**Left ventricle proteome of young female mice after ten weeks of a five-drug regimen**

Young adult female C57BL/6JArc mice received five drugs orally at therapeutic doses for about ten weeks and were compared with untreated females of the same age. The regimen combines drugs with anticholinergic or sedative effects, namely the antimuscarinic oxybutynin, the opioid oxycodone and the serotonin reuptake inhibitor citalopram, with two cardiovascular drugs, the cholesterol-lowering statin simvastatin and the beta-1 adrenergic blocker metoprolol. Whole left ventricle was analysed by label-free mass spectrometry.

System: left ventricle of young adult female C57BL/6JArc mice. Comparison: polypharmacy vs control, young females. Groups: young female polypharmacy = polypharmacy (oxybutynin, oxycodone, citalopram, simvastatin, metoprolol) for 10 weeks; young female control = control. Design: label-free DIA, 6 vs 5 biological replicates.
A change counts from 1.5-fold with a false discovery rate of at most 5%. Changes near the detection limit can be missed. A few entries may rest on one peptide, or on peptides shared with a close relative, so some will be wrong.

Of 5484 proteins tested, 6 were higher and 8 lower in “young female polypharmacy” than in “young female control”.

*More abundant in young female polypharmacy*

| gene | accession | protein name | fold | consistent replicates | q |
| --- | --- | --- | --- | --- | --- |
| Rplp1 | P47955 | Large ribosomal subunit protein P1 | 4.8-fold | 6/6 | 0.04 |
| Myh7 | Q91Z83 | Myosin-7 | 4.5-fold | 6/6 | 0.0004 |
| Ddo | Q922Z0 | D-aspartate oxidase | 1.8-fold | 6/6 | 0.01 |
| Ckap4 | Q8BMK4 | Cytoskeleton-associated protein 4 | 1.8-fold | 6/6 | 0.001 |
| Plin2 | P43883 | Perilipin-2 | 1.6-fold | 6/6 | 0.001 |
| Nt5e | Q61503 | 5'-nucleotidase | 1.5-fold | 6/6 | 0.04 |

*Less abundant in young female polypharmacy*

| gene name | accession | description | fold | consistent replicates | q |
| --- | --- | --- | --- | --- | --- |
| Phkg1 | P07934 | Phosphorylase b kinase gamma catalytic chain, skeletal muscle/heart isoform | 2.6-fold | 6/6 | 0.03 |
| Nudt4 | Q8R2U6 | Diphosphoinositol polyphosphate phosphohydrolase 2 | 2-fold | 6/6 | 0.05 |
| Phka1 | P18826 | Phosphorylase b kinase regulatory subunit alpha, skeletal muscle isoform | 2-fold | 6/6 | 0.004 |
| Dsc2 | P55292 | Desmocollin-2 | 1.8-fold | 6/6 | 0.004 |
| Aldh1b1 | Q9CZS1 | Aldehyde dehydrogenase X, mitochondrial | 1.8-fold | 6/6 | 0.001 |
| Dhrs7c | Q8CHS7 | Dehydrogenase/reductase SDR family member 7C | 1.8-fold | 6/6 | 0.0002 |
| Phkb | Q7TSH2 | Phosphorylase b kinase regulatory subunit beta | 1.7-fold | 6/6 | 0.02 |
| Dsg2 | O55111 | Desmoglein-2 | 1.6-fold | 6/6 | 0.001 |

Beta-myosin heavy chain (Myh7), the isoform that rodent hearts re-express under stress, is higher with treatment. Three phosphorylase kinase subunits, Phka1, Phkb and Phkg1, which activate glycogen breakdown, are all lower, as are the desmosomal cadherins Dsc2 and Dsg2. Because several drugs were given together, no single change can be pinned on one drug.